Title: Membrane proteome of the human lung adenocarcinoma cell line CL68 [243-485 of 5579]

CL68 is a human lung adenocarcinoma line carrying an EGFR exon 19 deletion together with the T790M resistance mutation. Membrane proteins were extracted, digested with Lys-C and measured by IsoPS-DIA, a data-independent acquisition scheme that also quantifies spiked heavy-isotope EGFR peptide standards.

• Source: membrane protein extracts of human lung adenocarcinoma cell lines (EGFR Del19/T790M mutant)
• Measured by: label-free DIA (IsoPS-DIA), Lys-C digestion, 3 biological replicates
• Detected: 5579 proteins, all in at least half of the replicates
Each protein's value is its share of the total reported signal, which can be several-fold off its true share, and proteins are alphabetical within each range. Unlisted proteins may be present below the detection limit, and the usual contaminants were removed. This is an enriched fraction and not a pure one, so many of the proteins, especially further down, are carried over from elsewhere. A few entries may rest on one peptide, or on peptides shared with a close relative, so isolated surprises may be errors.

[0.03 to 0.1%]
• Multidrug resistance-associated protein 1 (ABCC1) [P33527]
• Lysophosphatidylserine lipase ABHD12 (ABHD12) [Q8N2K0]
• Aconitate hydratase, mitochondrial (ACO2) [Q99798]
• Long-chain-fatty-acid--CoA ligase 1 (ACSL1) [P33121]
• Alpha-actinin-1 (ACTN1) [P12814]
• Alpha-actinin-4 (ACTN4) [O43707]
• Mitochondrial inner membrane m-AAA protease component AFG3L2 (AFG3L2) [Q9Y4W6]
• Acylglycerol kinase, mitochondrial (AGK) [Q53H12]
• 1-acyl-sn-glycerol-3-phosphate acyltransferase gamma (AGPAT3) [Q9NRZ7]
• Anterior gradient protein 2 homolog (AGR2) [O95994]
• Neuroblast differentiation-associated protein AHNAK (AHNAK) [Q09666]
• Delta-1-pyrroline-5-carboxylate synthase (ALDH18A1) [P54886]
• Alpha-aminoadipic semialdehyde dehydrogenase (ALDH7A1) [P49419]
• Dolichyl-phosphate beta-glucosyltransferase (ALG5) [Q9Y673]
• Dolichyl pyrophosphate Glc1Man9GlcNAc2 alpha-1,3-glucosyltransferase (ALG8) [Q9BVK2]
• Amyloid-beta precursor protein (APP) [P05067]
• ADP-ribosylation factor-like protein 1 (ARL1) [P40616]
• ADP-ribosylation factor-like protein 8A (ARL8A) [Q96BM9]
• ADP-ribosylation factor-like protein 8B (ARL8B) [Q9NVJ2]
• ATPase family AAA domain-containing protein 3A (ATAD3A) [Q9NVI7]
• ATPase family AAA domain-containing protein 3B (ATAD3B) [Q5T9A4]
• Atlastin-3 (ATL3) [Q6DD88]
• Phospholipid-transporting ATPase IH (ATP11A) [P98196]
• Endoplasmic reticulum transmembrane helix translocase (ATP13A1) [Q9HD20]
• Polyamine-transporting ATPase 13A3 (ATP13A3) [Q9H7F0]
• Plasma membrane calcium-transporting ATPase 1 (ATP2B1) [P20020]
• V-type proton ATPase 116 kDa subunit a 1 (ATP6V0A1) [Q93050]
• Beta-1,4-galactosyltransferase 1 (B4GALT1) [P15291]
• Complement component 1 Q subcomponent-binding protein, mitochondrial (C1QBP) [Q07021]
• Calmodulin-1 (CALM1/CALM2/CALM3) [P0DP23]
• Calumenin (CALU) [O43852]
• Coiled-coil domain-containing protein 175 (CCDC175) [P0C221]
• Cell cycle progression protein 1 (CCPG1) [Q9ULG6]
• CD109 antigen (CD109) [Q6YHK3]
• HLA class II histocompatibility antigen gamma chain (CD74) [P04233]
• CD81 antigen (CD81) [P60033]
• Cadherin-1 (CDH1) [P12830]
• Cell adhesion molecule CEACAM5 (CEACAM5) [P06731]
• Cysteine-rich hydrophobic domain-containing protein 2 (CHIC2) [Q9UKJ5]
• Charged multivesicular body protein 6 (CHMP6) [Q96FZ7]
• Putative lipid scramblase CLPTM1 (CLPTM1) [O96005]
• Lipid scramblase CLPTM1L (CLPTM1L) [Q96KA5]
• Clathrin heavy chain 1 (CLTC) [Q00610]
• Metal transporter CNNM3 (CNNM3) [Q8NE01]
• 2',3'-cyclic-nucleotide 3'-phosphodiesterase (CNP) [P09543]
• Cytochrome c oxidase subunit 7C, mitochondrial (COX7C) [P15954]
• Transmembrane ascorbate-dependent reductase CYB561 (CYB561) [P49447]
• NADH-cytochrome b5 reductase 1 (CYB5R1) [Q9UHQ9]
• Cytochrome c1, heme protein, mitochondrial (CYC1) [P08574]
• Cytochrome P450 20A1 (CYP20A1) [Q6UW02]
• 7-dehydrocholesterol reductase (DHCR7) [Q9UBM7]
• Dehydrogenase/reductase SDR family member 7 (DHRS7) [Q9Y394]
• Dihydrolipoyllysine-residue succinyltransferase component of 2-oxoglutarate dehydrogenase complex, mitochondrial (DLST) [P36957]
• DnaJ homolog subfamily C member 11 (DNAJC11) [Q9NVH1]
• DnaJ homolog subfamily C member 5 (DNAJC5) [Q9H3Z4]
• 3-beta-hydroxysteroid-Delta(8),Delta(7)-isomerase (EBP) [Q15125]
• Protein EFR3 homolog A (EFR3A) [Q14156]
• Endoplasmic reticulum membrane protein complex subunit 7 (EMC7) [Q9NPA0]
• Endonuclease domain-containing 1 protein (ENDOD1) [O94919]
• Ephrin type-B receptor 2 (EPHB2) [P29323]
• Endoplasmic reticulum-Golgi intermediate compartment protein 1 (ERGIC1) [Q969X5]
• Endoplasmic reticulum-Golgi intermediate compartment protein 3 (ERGIC3) [Q9Y282]
• Erlin-1 (ERLIN1) [O75477]
• Erlin-2 (ERLIN2) [O94905]
• Extended synaptotagmin-1 (ESYT1) [Q9BSJ8]
• Acyl-CoA 6-desaturase (FADS2) [O95864]
• Protein FAM3C (FAM3C) [Q92520]
• Fatty acyl-CoA reductase 1 (FAR1) [Q8WVX9]
• RNA-binding protein FUS (FUS) [P35637]
• Polypeptide N-acetylgalactosaminyltransferase 1 (GALNT1) [Q10472]
• Golgi apparatus protein 1 (GLG1) [Q92896]
• Glutamate dehydrogenase 1, mitochondrial (GLUD1) [P00367]
• Guanine nucleotide-binding protein subunit alpha-13 (GNA13) [Q14344]
• Guanine nucleotide-binding protein G(i) subunit alpha-3 (GNAI3) [P08754]
• Protein GOLM2 (GOLM2) [Q6P4E1]
• Vesicle transport protein GOT1B (GOLT1B) [Q9Y3E0]
• Probable glutathione peroxidase 8 (GPX8) [Q8TED1]
• Histone H2B type 3-B (H2BC26) [Q8N257]
• Trifunctional enzyme subunit alpha, mitochondrial (HADHA) [P40939]
• Hexokinase-1 (HK1) [P19367]
• Heterogeneous nuclear ribonucleoprotein K (HNRNPK) [P61978]
• Heterogeneous nuclear ribonucleoprotein U (HNRNPU) [Q00839]
• 3-hydroxyacyl-CoA dehydrogenase type-2 (HSD17B10) [Q99714]
• Heat shock 70 kDa protein 1A (HSPA1A/HSPA1B) [P0DMV8]
• 10 kDa heat shock protein, mitochondrial (HSPE1) [P61604]
• Hypoxia up-regulated protein 1 (HYOU1) [Q9Y4L1]
• Insulin-like growth factor 1 receptor (IGF1R) [P08069]
• Ras GTPase-activating-like protein IQGAP1 (IQGAP1) [P46940]
• Integrin beta-3 (ITGB3) [P05106]
• Integrin beta-5 (ITGB5) [P18084]
• Inositol 1,4,5-trisphosphate-gated calcium channel ITPR3 (ITPR3) [Q14573]
• Junction plakoglobin (JUP) [P14923]
• Dyslexia-associated protein KIAA0319-like protein (KIAA0319L) [Q8IZA0]
• Keratin, type II cytoskeletal 7 (KRT7) [P08729]
• Laminin subunit beta-1 (LAMB1) [P07942]
• L-lactate dehydrogenase A chain (LDHA) [P00338]
• Lysophosphatidylcholine acyltransferase 1 (LPCAT1) [Q8NF37]
• Lysophospholipid acyltransferase 5 (LPCAT3) [Q6P1A2]
• Alpha-mannosidase 2 (MAN2A1) [Q16706]
• Membrane-bound acylglycerophosphatidylinositol O-acyltransferase MBOAT7 (MBOAT7) [Q96N66]
• Calcium uniporter protein, mitochondrial (MCU) [Q8NE86]
• Malate dehydrogenase, mitochondrial (MDH2) [P40926]
• Mitochondrial pyruvate carrier 2 (MPC2) [O95563]
• Mannose-P-dolichol utilization defect 1 protein (MPDU1) [O75352]
• Large ribosomal subunit protein uL11m (MRPL11) [Q9Y3B7]
• Large ribosomal subunit protein uL29m (MRPL47) [Q9HD33]
• Methionine synthase (MTR) [Q99707]
• Nucleolin (NCL) [P19338]
• NADH dehydrogenase [ubiquinone] 1 alpha subcomplex subunit 9, mitochondrial (NDUFA9) [Q16795]
• NADH dehydrogenase [ubiquinone] 1 alpha subcomplex assembly factor 4 (NDUFAF4) [Q9P032]
• NADH dehydrogenase [ubiquinone] 1 beta subcomplex subunit 3 (NDUFB3) [O43676]
• NADH dehydrogenase [ubiquinone] 1 beta subcomplex subunit 6 (NDUFB6) [O95139]
• NADH dehydrogenase [ubiquinone] 1 beta subcomplex subunit 9 (NDUFB9) [Q9Y6M9]
• Protein NipSnap homolog 2 (NIPSNAP2) [O75323]
• BOS complex subunit NOMO1 (NOMO1) [Q15155]
• NPC intracellular cholesterol transporter 1 (NPC1) [O15118]
• Neuroplastin (NPTN) [Q9Y639]
• GTPase NRas (NRAS) [P01111]
• Sterol-4-alpha-carboxylate 3-dehydrogenase, decarboxylating (NSDHL) [Q15738]
• Nucleobindin-1 (NUCB1) [Q02818]
• Occludin (OCLN) [Q16625]
• Dynamin-like GTPase OPA1, mitochondrial (OPA1) [O60313]
• Oligosaccharyltransferase complex subunit OSTC (OSTC) [Q9NRP0]
• Pannexin-1 (PANX1) [Q96RD7]
• Prenylcysteine oxidase 1 (PCYOX1) [Q9UHG3]
• Protein disulfide-isomerase A4 (PDIA4) [P13667]
• Protein disulfide-isomerase A6 (PDIA6) [Q15084]
• Peroxisomal membrane protein 11B (PEX11B) [O96011]
• Peroxisomal membrane protein PEX14 (PEX14) [O75381]
• Profilin-1 (PFN1) [P07737]
• D-3-phosphoglycerate dehydrogenase (PHGDH) [O43175]
• GPI-anchor transamidase component PIGS (PIGS) [Q96S52]
• Pyruvate kinase PKM (PKM) [P14618]
• Plectin (PLEC) [Q15149]
• Serum paraoxonase/lactonase 3 (PON3) [Q15166]
• Peptidyl-prolyl cis-trans isomerase A (PPIA) [P62937]
• Glucosidase 2 subunit beta (PRKCSH) [P14314]
• Prosaposin (PSAP) [P07602]
• Prostaglandin F2 receptor negative regulator (PTGFRN) [Q9P2B2]
• Tyrosine-protein phosphatase non-receptor type 1 (PTPN1) [P18031]
• Peptidyl-tRNA hydrolase 2, mitochondrial (PTRH2) [Q9Y3E5]
• Ras-related protein Rab-11B (RAB11B) [Q15907]
• Ras-related protein Rab-13 (RAB13) [P51153]
• Ras-related protein Rab-18 (RAB18) [Q9NP72]
• Ras-related protein Rab-1A (RAB1A) [P62820]
• Ras-related protein Rab-25 (RAB25) [P57735]
• Ras-related protein Rab-32 (RAB32) [Q13637]
• Ras-related protein Rab-38 (RAB38) [P57729]
• Ras-related protein Rab-8A (RAB8A) [P61006]
• Ras-related protein Rab-9A (RAB9A) [P51151]
• Ras-related C3 botulinum toxin substrate 1 (RAC1) [P63000]
• Ras-related protein Ral-A (RALA) [P11233]
• GTP-binding nuclear protein Ran (RAN) [P62826]
• Ras-related protein Rap-2a (RAP2A) [P10114]
• Retinol dehydrogenase 10 (RDH10) [Q8IZV5]
• Retinol dehydrogenase 11 (RDH11) [Q8TC12]
• Radixin (RDX) [P35241]
• All-trans-retinol 13,14-reductase (RETSAT) [Q6NUM9]
• Protein XRP2 (RP2) [O75695]
• Large ribosomal subunit protein eL19 (RPL19) [P84098]
• Large ribosomal subunit protein eL22 (RPL22) [P35268]
• Large ribosomal subunit protein eL24 (RPL24) [P83731]
• Large ribosomal subunit protein eL27 (RPL27) [P61353]
• Large ribosomal subunit protein eL28 (RPL28) [P46779]
• Large ribosomal subunit protein uL3 (RPL3) [P39023]
• Large ribosomal subunit protein eL6 (RPL6) [Q02878]
• Large ribosomal subunit protein uL2 (RPL8) [P62917]
• Large ribosomal subunit protein uL6 (RPL9) [P32969]
• Small ribosomal subunit protein uS17 (RPS11) [P62280]
• Small ribosomal subunit protein eS19 (RPS19) [P39019]
• Small ribosomal subunit protein uS10 (RPS20) [P60866]
• Small ribosomal subunit protein uS12 (RPS23) [P62266]
• Small ribosomal subunit protein eS25 (RPS25) [P62851]
• Small ribosomal subunit protein eS4, X isoform (RPS4X) [P62701]
• Small ribosomal subunit protein eS6 (RPS6) [P62753]
• Small ribosomal subunit protein eS7 (RPS7) [P62081]
• Small ribosomal subunit protein eS8 (RPS8) [P62241]
• Ras-related protein R-Ras (RRAS) [P10301]
• Reticulon-3 (RTN3) [O95197]
• Sorting and assembly machinery component 50 homolog (SAMM50) [Q9Y512]
• Secretory carrier-associated membrane protein 4 (SCAMP4) [Q969E2]
• Stearoyl-CoA desaturase (SCD) [O00767]
• Signal peptidase complex catalytic subunit SEC11A (SEC11A) [P67812]
• Vesicle-trafficking protein SEC22b (SEC22B) [O75396]
• Protein transport protein Sec61 subunit gamma (SEC61G) [P60059]
• Translocation protein SEC62 (SEC62) [Q99442]
• Translocation protein SEC63 homolog (SEC63) [Q9UGP8]
• Ethanolaminephosphotransferase 1 (SELENOI) [Q9C0D9]
• Septin-9 (SEPTIN9) [Q9UHD8]
• Serpin H1 (SERPINH1) [P50454]
• Serine hydroxymethyltransferase, mitochondrial (SHMT2) [P34897]
• Urea transporter 1 (SLC14A1) [Q13336]
• Neutral amino acid transporter B(0) (SLC1A5) [Q15758]
• Solute carrier family 2, facilitated glucose transporter member 3 (SLC2A3) [P11169]
• Solute carrier family 2, facilitated glucose transporter member 4 (SLC2A4) [P14672]
• Proton-coupled zinc antiporter SLC30A1 (SLC30A1) [Q9Y6M5]
• SLC35A4 upstream open reading frame protein (SLC35A4) [L0R6Q1]
• Sodium-coupled neutral amino acid symporter 1 (SLC38A1) [Q9H2H9]
• Sodium-coupled neutral amino acid symporter 2 (SLC38A2) [Q96QD8]
• Sodium bicarbonate cotransporter 3 (SLC4A7) [Q9Y6M7]
• Small nuclear ribonucleoprotein Sm D3 (SNRPD3) [P62318]
• Sterol O-acyltransferase 1 (SOAT1) [P35610]
• Signal peptidase complex subunit 2 (SPCS2) [Q15005]
• Serine palmitoyltransferase 1 (SPTLC1) [O15269]
• Signal recognition particle receptor subunit beta (SRPRB) [Q9Y5M8]
• Translocon-associated protein subunit gamma (SSR3) [Q9UNL2]
• Translocon-associated protein subunit delta (SSR4) [P51571]
• STEAP1 protein (STEAP1) [Q9UHE8]
• Metalloreductase STEAP2 (STEAP2) [Q8NFT2]
• Dolichyl-diphosphooligosaccharide--protein glycosyltransferase subunit STT3A (STT3A) [P46977]
• Dolichyl-diphosphooligosaccharide--protein glycosyltransferase subunit STT3B (STT3B) [Q8TCJ2]
• Syntaxin-12 (STX12) [Q86Y82]
• Synaptogyrin-2 (SYNGR2) [O43760]
• Antigen peptide transporter 2 (TAP2) [Q03519]
• Transducin beta-like protein 2 (TBL2) [Q9Y4P3]
• Protein-glutamine gamma-glutamyltransferase 2 (TGM2) [P21980]
• Trans-Golgi network integral membrane protein 2 (TGOLN2) [O43493]
• Transmembrane 9 superfamily member 1 (TM9SF1) [O15321]
• Transmembrane 9 superfamily member 2 (TM9SF2) [Q99805]
• Transmembrane 9 superfamily member 4 (TM9SF4) [Q92544]
• Calcium load-activated calcium channel (TMCO1) [Q9UM00]
• Transmembrane emp24 domain-containing protein 4 (TMED4) [Q7Z7H5]
• Transmembrane emp24 domain-containing protein 5 (TMED5) [Q9Y3A6]
• Transmembrane emp24 domain-containing protein 7 (TMED7) [Q9Y3B3]
• Transmembrane protein 126A (TMEM126A) [Q9H061]
• Transmembrane protein 205 (TMEM205) [Q6UW68]
• Cell cycle control protein 50A (TMEM30A) [Q9NV96]
• Transmembrane protein 43 (TMEM43) [Q9BTV4]
• Mechanosensitive cation channel TMEM63A (TMEM63A) [O94886]
• Transmembrane protein 87B (TMEM87B) [Q96K49]
• Protein O-mannosyl-transferase TMTC3 (TMTC3) [Q6ZXV5]
• Mitochondrial import receptor subunit TOM5 homolog (TOMM5) [Q8N4H5]
• Transcription intermediary factor 1-beta (TRIM28) [Q13263]
• Tetraspanin-15 (TSPAN15) [O95858]
• Translocator protein (TSPO) [P30536]
• Tubulin beta-4A chain (TUBB4A) [P04350]
• UbiA prenyltransferase domain-containing protein 1 (UBIAD1) [Q9Y5Z9]
• Cytochrome b-c1 complex subunit 1, mitochondrial (UQCRC1) [P31930]
• X-ray repair cross-complementing protein 5 (XRCC5) [P13010]
• Protein YIPF4 (YIPF4) [Q9BSR8]
• Protein YIPF5 (YIPF5) [Q969M3]
• ATP-dependent zinc metalloprotease YME1L1 (YME1L1) [Q96TA2]
• 14-3-3 protein zeta/delta (YWHAZ) [P63104]